**Caenorhabditis elegans CELE_T12G3.4, Strictosidine synthase conserved region domain-containing protein**

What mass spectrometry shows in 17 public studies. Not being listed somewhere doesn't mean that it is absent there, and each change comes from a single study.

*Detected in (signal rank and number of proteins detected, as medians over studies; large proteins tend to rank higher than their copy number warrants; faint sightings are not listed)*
- gonad	rank 400 of 2700 (1 study)
- whole animal	rank 1800 of 5500 (2 studies, 1500 to 2000)
- whole organism	rank 2100 of 3800 (5 studies, 530 to 2600)
- whole body	rank 2700 of 5100 (3 studies, 2600 to 3100)
- young adult	rank 3000 of 5200 (2 studies, 2700 to 3400)

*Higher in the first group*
- insoluble protein aggregates from Caenorhabditis elegans; day 6 vs day 0, wild type: 2.7× (n=3)
- insoluble fraction of lysate from non-synchronized hsp-17 deletion Caenorhabditis elegans heated at 37 °C; added Sip1 vs no added chaperone: 2.6× (n=4)
- whole adult C. elegans worms; day 15 vs day 1 of adulthood, wild type: 1.9× (n=4)

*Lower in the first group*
- soluble fraction of lysate from non-synchronized hsp-17 deletion Caenorhabditis elegans heated at 37 °C; added Sip1 vs no added chaperone: 2.5× (n=4)

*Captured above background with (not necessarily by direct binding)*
- streptavidin pull-downs from whole-worm lysates of Caenorhabditis elegans; SUTU-7::TurboID pull-down vs rab-3 promoter TurboID control pull-down: quantified only in SUTU-7 TurboID (n=3)
- streptavidin pull-downs of biotinylated proteins from whole L4/young adult Caenorhabditis elegans MP3 strain; SUTU-7::TurboID pull-down vs SEC-61.B TurboID control: 2.8× (n=3)
- streptavidin pull-downs of biotinylated proteins from whole L4/young adult Caenorhabditis elegans MP3 strain; SUTU-7::TurboID pull-down in maco-1 mutant vs SEC-61.B TurboID control: 2.4× (n=3)